ANXA1 (Annexin A1), Equus caballus

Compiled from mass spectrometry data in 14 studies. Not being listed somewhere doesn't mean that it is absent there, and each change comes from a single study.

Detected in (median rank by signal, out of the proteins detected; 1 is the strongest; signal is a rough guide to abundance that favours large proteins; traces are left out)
- myofibroblasts	no. 21 of 3200 (1 study)
- superficial digital flexor tendon	no. 53 of 4600 (1 study)
- dental pulp	no. 26 of 880 (1 study)
- common digital extensor tendon	no. 56 of 3800 (1 study)
- deep digital flexor tendon	no. 60 of 3900 (1 study)
- endometrium	no. 47 of 2000 (1 study)
- articular cartilage	no. 59 of 3000 (1 study)
- uterine fluid	no. 41 of 360 (1 study)
- right ventricle	no. 280 of 4600 (1 study)
- right atrium	no. 280 of 3900 (2 studies, 220 to 340)
- seminal plasma	no. 150 of 550 (1 study)
- left atrium	no. 360 of 3100 (3 studies, 270 to 450)
- left ventricle	no. 420 of 3600 (2 studies, 340 to 500)
- synovial fluid	no. 260 of 670 (1 study)
- conceptus	no. 310 of 730 (1 study)

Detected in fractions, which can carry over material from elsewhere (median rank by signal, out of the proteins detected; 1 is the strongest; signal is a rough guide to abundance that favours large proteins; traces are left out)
- uterine fluid, extracellular vesicles	no. 22 of 950 (1 study)
- superficial digital flexor tendon, interfascicular matrix	no. 21 of 370 (1 study)
- superficial digital flexor tendon, fascicles	no. 35 of 230 (1 study)
- co-culture, culture medium	no. 110 of 600 (1 study)
- myofibroblasts, culture medium	no. 120 of 610 (1 study)